tdo-2 (Tryptophan 2,3-dioxygenase), Caenorhabditis elegans [Q09474]

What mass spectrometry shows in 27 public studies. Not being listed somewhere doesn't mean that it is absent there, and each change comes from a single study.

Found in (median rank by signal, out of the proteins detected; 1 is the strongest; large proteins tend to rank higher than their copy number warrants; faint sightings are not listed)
- young adult | rank 820 of 5200 (2 studies, 290 to 1300)
- larva | rank 720 of 3300 (1 study)
- dauer larva | rank 840 of 3100 (1 study)
- L4 larva | rank 950 of 3800 (2 studies, 920 to 990)
- whole animal | rank 1100 of 4700 (4 studies, 720 to 1100)
- gravid adult | rank 940 of 3400 (1 study)
- adult worm | rank 930 of 2100 (1 study)
- whole body | rank 1500 of 5100 (8 studies, middle half 1100 to 1800)
- whole organism | rank 1500 of 4500 (5 studies, 780 to 1800)

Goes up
- insoluble fraction of lysate from non-synchronized hsp-17 deletion Caenorhabditis elegans heated at 37 °C | added Sip1 vs no added chaperone | 2.8x (n=4)

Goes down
- single whole adult Caenorhabditis elegans worms | adult day 10 vs adult day 1 | 4.1x (n=10)
- single whole adult Caenorhabditis elegans worms | adult day 10 vs adult day 5 | 4x (n=10)
- insoluble protein aggregates from Caenorhabditis elegans | day 6 vs day 0, wild type | 1.7x (n=3)
- whole Caenorhabditis elegans worms | ufd-3 mutant vs wild type | 1.7x (n=3)
- whole adult C. elegans worms | day 5 vs day 1 of adulthood, wild type | 1.6x (n=4)
- whole adult C. elegans worms | day 15 vs day 1 of adulthood, wild type | 2x (n=4)
- whole 4-day-old adult Caenorhabditis elegans EG1285 unc-47p::GFP GABAergic reporter worms | 200 µg/mL silica nanoparticles vs water mock control | 2.4x (n=6)
- 1-day-old adult Caenorhabditis elegans wild-type worms | cisplatin (300 ug/ml, 6 h) vs untreated | 1.3x (n=4)
- 1-day-old adult Caenorhabditis elegans sek-1 mutant worms | cisplatin (300 ug/ml, 6 h) vs untreated, in sek-1 mutants | 1.3x (n=4)

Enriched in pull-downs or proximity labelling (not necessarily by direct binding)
- streptavidin pull-downs of biotinylated proteins from whole Caenorhabditis elegans animals | DAF-16::TurboID pull-down vs control line pull-down, wild-type background | 52x (n=3)
- streptavidin pull-downs of biotinylated proteins from whole Caenorhabditis elegans animals | DAF-16::TurboID pull-down in daf-2(e1370) vs control line pull-down | 71x (n=3)